== Ferredoxin (LOC100785611) in Glycine max ==

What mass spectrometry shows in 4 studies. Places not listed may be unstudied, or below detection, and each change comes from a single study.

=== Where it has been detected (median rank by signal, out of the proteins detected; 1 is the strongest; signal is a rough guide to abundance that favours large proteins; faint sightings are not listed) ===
* tempeh (microbial community with Glycine max)	#580 of 1100 (1 study)
* tofu	#770 of 1300 (1 study)
* seed	#1600 of 3500 (1 study)
* root	#2100 of 5500 (1 study)
* alternative protein food	#1900 of 4300 (1 study)